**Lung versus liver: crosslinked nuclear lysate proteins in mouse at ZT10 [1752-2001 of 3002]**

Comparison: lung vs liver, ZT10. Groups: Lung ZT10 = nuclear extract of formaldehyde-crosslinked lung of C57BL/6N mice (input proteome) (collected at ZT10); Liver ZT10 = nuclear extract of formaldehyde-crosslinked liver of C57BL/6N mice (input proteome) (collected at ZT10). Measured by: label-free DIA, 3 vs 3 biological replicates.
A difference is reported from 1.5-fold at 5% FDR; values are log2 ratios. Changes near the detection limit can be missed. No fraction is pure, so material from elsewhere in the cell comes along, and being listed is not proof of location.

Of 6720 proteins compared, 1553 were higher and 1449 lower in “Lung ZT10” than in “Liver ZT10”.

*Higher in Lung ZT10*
FERM domain-containing protein 4A (Frmd4a)	+2.1, 3/3 agree
Dystroglycan 1 (Dag1)	+2.1, 3/3 agree
Proto-oncogene vav (Vav1)	+2.1, 3/3 agree
LIM domain-containing protein 1 (Limd1)	+2.1, 3/3 agree
ADP-ribosyl cyclase/cyclic ADP-ribose hydrolase 1 (Cd38)	+2.1, 3/3 agree
Cdc42-interacting protein 4 (Trip10)	+2.1, 3/3 agree
Sodium/potassium-transporting ATPase subunit beta-3 (Atp1b3)	+2.1, 3/3 agree
Extended synaptotagmin-2 (Esyt2)	+2.1, 3/3 agree
Myosin-9 (Myh9)	+2.1, 3/3 agree
Synaptophysin-like protein 1 (Sypl1)	+2.1, 3/3 agree
Gamma-interferon-inducible lysosomal thiol reductase (Ifi30)	+2.1, 3/3 agree
Integrin beta-5 (Itgb5)	+2.1, 3/3 agree
Band 4.1-like protein 3 (Epb41l3)	+2.1, 3/3 agree
Phostensin (Ppp1r18)	+2.1, 3/3 agree
Guanine nucleotide-binding protein subunit alpha-13 (Gna13)	+2.1, 3/3 agree
Fatty acid-binding protein, adipocyte (Fabp4)	+2.1, 3/3 agree
WAS/WASL-interacting protein family member 1 (Wipf1)	+2.1, 3/3 agree
Guanine nucleotide-binding protein subunit alpha-11 (Gna11)	+2.1, 3/3 agree
Myosin light chain 3 (Myl3)	+2.1, 3/3 agree
(E3-independent) E2 ubiquitin-conjugating enzyme UBE2O (Ube2o)	+2.1, 3/3 agree
14-3-3 protein zeta/delta (Ywhaz)	+2.0, 3/3 agree
NAD-dependent malic enzyme, mitochondrial (Me2)	+2.0, 3/3 agree
Transmembrane protein 176B (Tmem176b)	+2.0, 3/3 agree
Membrane-associated guanylate kinase, WW and PDZ domain-containing protein 2 (Magi2)	+2.0, 3/3 agree
Phospholipid scramblase 1 (Plscr1)	+2.0, 3/3 agree
Unconventional myosin-Vb (Myo5b)	+2.0, 3/3 agree
Methyl-CpG-binding protein 2 (Mecp2)	+2.0, 3/3 agree
Cyclin-Y (Ccny)	+2.0, 3/3 agree
Astrocytic phosphoprotein PEA-15 (Pea15)	+2.0, 3/3 agree
Ephrin type-A receptor 2 (Epha2)	+2.0, 3/3 agree
Glycerophosphodiester phosphodiesterase 1 (Gde1)	+2.0, 3/3 agree
Paxillin (Pxn)	+2.0, 3/3 agree
Polycystin-2 (Pkd2)	+2.0, 3/3 agree
Phosphopentomutase (Pgm2)	+2.0, 3/3 agree
Pyrroline-5-carboxylate reductase 2 (Pycr2)	+2.0, 3/3 agree
Protein kinase C zeta type (Prkcz)	+2.0, 3/3 agree
DNA-directed RNA polymerase III subunit RPC2 (Polr3b)	+2.0, 3/3 agree
Chitinase-like protein 3 (Chil3)	+2.0, 3/3 agree
Junction plakoglobin (Jup)	+2.0, 3/3 agree
GTPase KRas (Kras)	+2.0, 3/3 agree
Nesprin-1 (Syne1)	+2.0, 3/3 agree
Cell surface hyaluronidase (Cemip2)	+2.0, 3/3 agree
Ras-related protein Rap-1b (Rap1b)	+2.0, 3/3 agree
Bone marrow stromal antigen 2 (Bst2)	+2.0, 3/3 agree
Branched-chain-amino-acid aminotransferase, mitochondrial (Bcat2)	+2.0, 3/3 agree
Homeobox-containing protein 1 (Hmbox1)	+2.0, 3/3 agree
Protein phosphatase inhibitor 2 (Ppp1r2)	+2.0, 3/3 agree
Myomesin 2 (Myom2)	+2.0, 3/3 agree
Unconventional myosin-Ib (Myo1b)	+2.0, 3/3 agree
Protein phosphatase 1 regulatory subunit 12C (Ppp1r12c)	+2.0, 3/3 agree
Cytoplasmic dynein 1 light intermediate chain 2 (Dync1li2)	+2.0, 3/3 agree
Coxsackievirus and adenovirus receptor homolog (Cxadr)	+2.0, 3/3 agree
Protein-glutamine gamma-glutamyltransferase 2 (Tgm2)	+2.0, 3/3 agree
Serine/threonine-protein kinase MRCK alpha (Cdc42bpa)	+2.0, 3/3 agree
Ephrin type-B receptor 4 (Ephb4)	+2.0, 3/3 agree
Band 4.1-like protein 4B (Epb41l4b)	+2.0, 3/3 agree
Leucine-rich repeat and calponin homology domain-containing protein 1 (Lrch1)	+2.0, 3/3 agree
CTTNBP2 N-terminal-like protein (Cttnbp2nl)	+2.0, 3/3 agree
Pleckstrin homology domain-containing family O member 2 (Plekho2)	+2.0, 3/3 agree
Dedicator of cytokinesis protein 1 (Dock1)	+2.0, 3/3 agree
C->U-editing enzyme APOBEC-2 (Apobec2)	+2.0, 3/3 agree
Ankyrin repeat domain-containing protein 40 (Ankrd40)	+2.0, 3/3 agree
Angiomotin-like protein 2 (Amotl2)	+2.0, 3/3 agree
StAR-related lipid transfer protein 13 (Stard13)	+1.9, 3/3 agree
Lamin-B1 (Lmnb1)	+1.9, 3/3 agree
CD81 antigen (Cd81)	+1.9, 3/3 agree
LIM domain-containing protein 2 (Limd2)	+1.9, 3/3 agree
Exostosin-like 3 (Extl3)	+1.9, 3/3 agree
Serine/threonine-protein kinase MARK2 (Mark2)	+1.9, 3/3 agree
DnaJ homolog subfamily B member 4 (Dnajb4)	+1.9, 3/3 agree
Signal-induced proliferation-associated protein 1 (Sipa1)	+1.9, 3/3 agree
Alpha-(1,6)-fucosyltransferase (Fut8)	+1.9, 3/3 agree
SH3 domain-binding protein 1 (Sh3bp1)	+1.9, 3/3 agree
DENN domain-containing protein 2B (Dennd2b)	+1.9, 3/3 agree
Glucose-6-phosphate 1-dehydrogenase X (G6pdx)	+1.9, 3/3 agree
Actin-binding LIM protein 1 (Ablim1)	+1.9, 3/3 agree
Ankyrin-2 (Ank2)	+1.9, 3/3 agree
1-phosphatidylinositol 4,5-bisphosphate phosphodiesterase beta-3 (Plcb3)	+1.9, 3/3 agree
Phospholipid-transporting ATPase ABCA3 (Abca3)	+1.9, 3/3 agree
Protein S100-A16 (S100a16)	+1.9, 3/3 agree
Apoptosis-stimulating of p53 protein 1 (Ppp1r13b)	+1.9, 3/3 agree
Switch-associated protein 70 (Swap70)	+1.9, 3/3 agree
Adipose-secreted signaling protein (Adissp)	+1.9, 3/3 agree
Podocan (Podn)	+1.9, 3/3 agree
C-terminal-binding protein 2 (Ctbp2)	+1.9, 3/3 agree
Stomatin (Stom)	+1.9, 3/3 agree
Membrane-associated phosphatidylinositol transfer protein 2 (Pitpnm2)	+1.9, 3/3 agree
Acetyl-coenzyme A synthetase 2-like, mitochondrial (Acss1)	+1.9, 3/3 agree
H-2 class II histocompatibility antigen gamma chain (Cd74)	+1.9, 3/3 agree
Kinesin light chain 2 (Klc2)	+1.9, 3/3 agree
Inositol monophosphatase 1 (Impa1)	+1.9, 3/3 agree
C-type lectin domain family 11 member A (Clec11a)	+1.9, 3/3 agree
Ribosomal protein S6 kinase alpha-1 (Rps6ka1)	+1.9, 3/3 agree
Protein THEM6 (Them6)	+1.9, 3/3 agree
Corticosteroid-binding globulin (Serpina6)	+1.9, 3/3 agree
GAS2-like protein 1 (Gas2l1)	+1.9, 3/3 agree
Zinc finger protein 740 (Znf740)	+1.9, 3/3 agree
Histone H2A type 2-C (H2ac20/Hist2h2aa1)	+1.9, 3/3 agree
Microtubule-associated protein 4 (Map4)	+1.9, 3/3 agree
Isoform of P01942, Alpha globin 1 (Hba-a1)	+1.9, 3/3 agree
2-5A-dependent ribonuclease (Rnasel)	+1.9, 3/3 agree
Guanine nucleotide-binding protein G(I)/G(S)/G(O) subunit gamma-5 (Gng5)	+1.9, 3/3 agree
Isoform of G3UW40, Mutated in colorectal cancers (Mcc)	+1.9, 3/3 agree
RNA-binding protein 38 (Rbm38)	+1.9, 3/3 agree
Aquaporin-1 (Aqp1)	+1.9, 3/3 agree
Plexin-D1 (Plxnd1)	+1.9, 3/3 agree
Sodium/hydrogen exchanger 6 (Slc9a6)	+1.9, 3/3 agree
WD repeat-containing protein 44 (Wdr44)	+1.8, 3/3 agree
Syntaxin-12 (Stx12)	+1.8, 3/3 agree
Drebrin (Dbn1)	+1.8, 3/3 agree
Protocadherin 18 (Pcdh18)	+1.8, 3/3 agree
EH domain-binding protein 1-like protein 1 (Ehbp1l1)	+1.8, 3/3 agree
Isoform of O35143, ATP synthase F1 subunit epsilon (Atpif1)	+1.8, 3/3 agree
Carboxy-terminal domain RNA polymerase II polypeptide A small phosphatase 1 (Ctdsp1)	+1.8, 3/3 agree
Schlafen family member 5 (Slfn5)	+1.8, 3/3 agree
WD repeat-containing protein 37 (Wdr37)	+1.8, 3/3 agree
Band 4.1-like protein 5 (Epb41l5)	+1.8, 3/3 agree
Striatin-3 (Strn3)	+1.8, 3/3 agree
Calcium-binding and coiled-coil domain-containing protein 1 (Calcoco1)	+1.8, 3/3 agree
Serine/threonine-protein kinase 25 (Stk25)	+1.8, 3/3 agree
Prostaglandin reductase 1 (Ptgr1)	+1.8, 3/3 agree
Structural maintenance of chromosomes protein 2 (Smc2)	+1.8, 3/3 agree
Histone H1.1 (H1-1)	+1.8, 3/3 agree
Arf-GAP with coiled-coil, ANK repeat and PH domain-containing protein 2 (Acap2)	+1.8, 3/3 agree
DnaJ homolog subfamily A member 4 (Dnaja4)	+1.8, 3/3 agree

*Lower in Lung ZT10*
Mitochondrial import inner membrane translocase subunit Tim8 B (Timm8b)	-2.0, 3/3 agree
Lysosomal protective protein (Ctsa)	-2.0, 3/3 agree
3'(2'),5'-bisphosphate nucleotidase 1 (Bpnt1)	-2.0, 3/3 agree
Corrinoid adenosyltransferase MMAB (Mmab)	-2.0, 3/3 agree
La-related protein 4 (Larp4)	-2.0, 3/3 agree
Elongation factor G, mitochondrial (Gfm1)	-2.0, 3/3 agree
Tyrosine--tRNA ligase, mitochondrial (Yars2)	-2.0, 3/3 agree
Interferon regulatory factor 6 (Irf6)	-2.0, 3/3 agree
3-oxoacyl-[acyl-carrier-protein] synthase, mitochondrial (Oxsm)	-2.0, 3/3 agree
Peroxisomal ATPase PEX6 (Pex6)	-2.0, 2/2 agree
Mitochondrial disaggregase (Clpb)	-1.9, 3/3 agree
Arsenite methyltransferase (As3mt)	-1.9, 3/3 agree
Rap guanine nucleotide exchange factor 4 (Rapgef4)	-1.9, 3/3 agree
CDGSH iron-sulfur domain-containing protein 1 (Cisd1)	-1.9, 3/3 agree
Geranylgeranyl transferase type-2 subunit alpha (Rabggta)	-1.9, 3/3 agree
Galactokinase (Galk1)	-1.9, 3/3 agree
Small ribosomal subunit protein uS13 (Rps18)	-1.9, 3/3 agree
ATPase family AAA domain-containing protein 3A (Atad3a)	-1.9, 3/3 agree
Ribosomal protein eL22-like 1 (Rpl22l1)	-1.9, 3/3 agree
Phenylalanine--tRNA ligase, mitochondrial (Fars2)	-1.9, 3/3 agree
ATP synthase F(1) complex subunit delta, mitochondrial (Atp5f1d)	-1.9, 3/3 agree
L-aminoadipate-semialdehyde dehydrogenase-phosphopantetheinyl transferase (Aasdhppt)	-1.9, 3/3 agree
Peroxiredoxin-4 (Prdx4)	-1.9, 3/3 agree
Small ribosomal subunit protein mS27 (Mrps27)	-1.9, 3/3 agree
Programmed cell death protein 4 (Pdcd4)	-1.9, 3/3 agree
Small ribosomal subunit protein mS25 (Mrps25)	-1.9, 3/3 agree
GTP:AMP phosphotransferase AK3, mitochondrial (Ak3)	-1.9, 3/3 agree
Succinate--CoA ligase [ADP-forming] subunit beta, mitochondrial (Sucla2)	-1.9, 3/3 agree
Adenosine 5'-monophosphoramidase HINT1 (Hint1)	-1.9, 3/3 agree
Large ribosomal subunit protein eL36 (Rpl36)	-1.9, 3/3 agree
Small ribosomal subunit protein uS12m (Mrps12)	-1.9, 3/3 agree
Small ribosomal subunit protein bS16m (Mrps16)	-1.9, 3/3 agree
Transmembrane protein 126A (Tmem126a)	-1.9, 3/3 agree
Propionyl-CoA carboxylase beta chain, mitochondrial (Pccb)	-1.9, 3/3 agree
Rab-interacting lysosomal protein (Rilp)	-1.9, 3/3 agree
Peroxiredoxin-5, mitochondrial (Prdx5)	-1.9, 3/3 agree
Tubulin-specific chaperone cofactor E-like protein (Tbcel)	-1.9, 3/3 agree
Large ribosomal subunit protein eL42 (Rpl36a)	-1.9, 3/3 agree
Small ribosomal subunit protein eS26 (Rps26)	-1.9, 3/3 agree
Activating signal cointegrator 1 (Trip4)	-1.9, 3/3 agree
Alanyl-tRNA editing protein Aarsd1 (Aarsd1)	-1.9, 3/3 agree
Large ribosomal subunit protein eL31 (Rpl31)	-1.9, 3/3 agree
Large ribosomal subunit protein uL13m (Mrpl13)	-1.9, 3/3 agree
Protein Hook homolog 2 (Hook2)	-1.9, 3/3 agree
Cytoplasmic polyadenylation element-binding protein 2 (Cpeb2)	-1.9, 3/3 agree
Fumarate hydratase, mitochondrial (Fh)	-1.9, 3/3 agree
Protein pelota homolog (Pelo)	-1.9, 3/3 agree
Ribosome-binding protein 1 (Rrbp1)	-1.9, 3/3 agree
Threonine--tRNA ligase, mitochondrial (Tars2)	-1.9, 3/3 agree
Dimethyladenosine transferase 2, mitochondrial (Tfb2m)	-1.9, 2/2 agree
Apolipoprotein E (Apoe)	-1.9, 3/3 agree
Polyprenol dehydrogenase (Dhrsx)	-1.9, 3/3 agree
Integrator complex assembly factor WDR73 (Wdr73)	-1.9, 3/3 agree
Mitochondrial antiviral-signaling protein (Mavs)	-1.9, 3/3 agree
Large ribosomal subunit protein mL48 (Mrpl48)	-1.9, 3/3 agree
Translation factor Guf1, mitochondrial (Guf1)	-1.9, 2/2 agree
Uroporphyrinogen decarboxylase (Urod)	-1.9, 3/3 agree
Atlastin-2 (Atl2)	-1.9, 3/3 agree
Lactosylceramide alpha-2,3-sialyltransferase (St3gal5)	-1.8, 2/2 agree
NADH dehydrogenase [ubiquinone] 1 alpha subcomplex subunit 7 (Ndufa7)	-1.8, 3/3 agree
Phosphomannomutase 2 (Pmm2)	-1.8, 3/3 agree
NADH dehydrogenase [ubiquinone] 1 beta subcomplex subunit 6 (Ndufb6)	-1.8, 3/3 agree
Zinc finger protein 318 (Znf318)	-1.8, 2/2 agree
Cytochrome b-c1 complex subunit 2, mitochondrial (Uqcrc2)	-1.8, 3/3 agree
Large ribosomal subunit protein uL3m (Mrpl3)	-1.8, 3/3 agree
Death domain-containing protein CRADD (Cradd)	-1.8, 3/3 agree
Translocon-associated protein subunit delta (Ssr4)	-1.8, 3/3 agree
Pyrroline-5-carboxylate reductase 3 (Pycr3)	-1.8, 3/3 agree
Cytochrome c oxidase subunit 4 isoform 1, mitochondrial (Cox4i1)	-1.8, 3/3 agree
Large ribosomal subunit protein mL46 (Mrpl46)	-1.8, 3/3 agree
NADH dehydrogenase [ubiquinone] 1 beta subcomplex subunit 10 (Ndufb10)	-1.8, 3/3 agree
Proliferation-associated protein 2G4 (Pa2g4)	-1.8, 3/3 agree
Peptidyl-prolyl cis-trans isomerase FKBP3 (Fkbp3)	-1.8, 3/3 agree
KICSTOR complex protein kaptin (Kptn)	-1.8, 3/3 agree
ATP-dependent DNA helicase Q5 (Recql5)	-1.8, 2/2 agree
3-hydroxyacyl-CoA dehydrogenase type-2 (Hsd17b10)	-1.8, 3/3 agree
L-xylulose reductase (Dcxr)	-1.8, 3/3 agree
Translation initiation factor IF-2, mitochondrial (Mtif2)	-1.8, 3/3 agree
[Pyruvate dehydrogenase (acetyl-transferring)] kinase isozyme 1, mitochondrial (Pdk1)	-1.8, 3/3 agree
Large ribosomal subunit protein uL29 (Rpl35)	-1.8, 3/3 agree
Lysosomal alpha-glucosidase (Gaa)	-1.8, 3/3 agree
28S rRNA (cytosine-C(5))-methyltransferase (Nop2)	-1.8, 3/3 agree
Cytidine deaminase (Cda)	-1.8, 3/3 agree
NADH dehydrogenase [ubiquinone] 1 beta subcomplex subunit 3 (Ndufb3)	-1.8, 3/3 agree
Ubiquitin carboxyl-terminal hydrolase 16 (Usp16)	-1.8, 2/2 agree
Lactoylglutathione lyase (Glo1)	-1.8, 3/3 agree
Protein KTI12 homolog (Kti12)	-1.8, 3/3 agree
Testis-expressed protein 2 (Tex2)	-1.8, 3/3 agree
Small ribosomal subunit protein mS39 (Ptcd3)	-1.8, 3/3 agree
Leucine-rich repeat-containing protein 59 (Lrrc59)	-1.8, 3/3 agree
Glutamine amidotransferase-like class 1 domain-containing protein 3, mitochondrial (Gatd3)	-1.8, 3/3 agree
Cytochrome b-c1 complex subunit Rieske, mitochondrial (Uqcrfs1)	-1.8, 3/3 agree
NADH dehydrogenase [ubiquinone] 1 alpha subcomplex subunit 8 (Ndufa8)	-1.8, 3/3 agree
Cysteine desulfurase (Nfs1)	-1.8, 3/3 agree
Mitochondrial intermediate peptidase (Mipep)	-1.8, 3/3 agree
Iron-sulfur cluster assembly factor IBA57, mitochondrial (Iba57)	-1.8, 3/3 agree
Small ribosomal subunit protein mS34 (Mrps34)	-1.8, 3/3 agree
Small ribosomal subunit protein eS7 (Rps7)	-1.8, 3/3 agree
Retinoic acid receptor RXR-alpha (Rxra)	-1.8, 3/3 agree
TGF-beta receptor type-2 (Tgfbr2)	-1.8, 3/3 agree
PDZ domain-containing protein MAGIX (Magix)	-1.8, 3/3 agree
Large ribosomal subunit protein mL43 (Mrpl43)	-1.8, 3/3 agree
Caspase recruitment domain family, member 6 (Card6)	-1.8, 2/2 agree
Protein DDI1 homolog 2 (Ddi2)	-1.7, 3/3 agree
Glutathione S-transferase Mu 1 (Gstm1)	-1.7, 3/3 agree
Lon protease homolog, mitochondrial (Lonp1)	-1.7, 3/3 agree
Small ribosomal subunit protein bS6m (Mrps6)	-1.7, 3/3 agree
NADH dehydrogenase [ubiquinone] 1 alpha subcomplex subunit 5 (Ndufa5)	-1.7, 3/3 agree
Large ribosomal subunit protein eL32 (Rpl32)	-1.7, 3/3 agree
DnaJ homolog subfamily C member 2 (Dnajc2)	-1.7, 3/3 agree
NADH dehydrogenase [ubiquinone] 1 alpha subcomplex subunit 12 (Ndufa12)	-1.7, 3/3 agree
Nuclear receptor subfamily 2 group F member 6 (Nr2f6)	-1.7, 3/3 agree
Protein ILRUN (Ilrun)	-1.7, 2/2 agree
Insulin-like growth factor-binding protein 4 (Igfbp4)	-1.7, 3/3 agree
Gamma-aminobutyric acid receptor-associated protein-like 1 (Gabarapl1)	-1.7, 3/3 agree
Small ribosomal subunit protein eS17 (Rps17)	-1.7, 3/3 agree
Isoamyl acetate-hydrolyzing esterase 1 homolog (Iah1)	-1.7, 3/3 agree
Mitochondrial import inner membrane translocase subunit TIM44 (Timm44)	-1.7, 3/3 agree
Small ribosomal subunit protein uS2m (Mrps2)	-1.7, 3/3 agree
Arf-GAP domain and FG repeat-containing protein 2 (Agfg2)	-1.7, 3/3 agree
Succinate dehydrogenase assembly factor 1, mitochondrial (Sdhaf1)	-1.7, 2/2 agree
Large ribosomal subunit protein eL37 (Rpl37)	-1.7, 3/3 agree
Ribosome quality control complex subunit TCF25 (Tcf25)	-1.7, 3/3 agree
Keratin, type II cytoskeletal 8 (Krt8)	-1.7, 3/3 agree
Centromere protein V (Cenpv)	-1.7, 3/3 agree